**UBP16 – Ubiquitin carboxyl-terminal hydrolase 16 in Saccharomyces cerevisiae**

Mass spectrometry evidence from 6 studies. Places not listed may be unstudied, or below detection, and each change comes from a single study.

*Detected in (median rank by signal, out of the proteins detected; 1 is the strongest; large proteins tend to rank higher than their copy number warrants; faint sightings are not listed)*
cultured cells — #2300 of 4100 (3 studies, 1400 to 2400)

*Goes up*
oleate vs glucose as carbon source, in whole cells of Saccharomyces cerevisiae strain BY4741: 8.2× (n=4)

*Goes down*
nitrogen limitation (C/N 50) vs carbon limitation, in Saccharomyces cerevisiae chemostat cultures at dilution rate 0.2 per hour: 1.3× (n=2)
2 h recovery vs YPE growth, wild type, in Saccharomyces cerevisiae cells: 1.6× (n=3)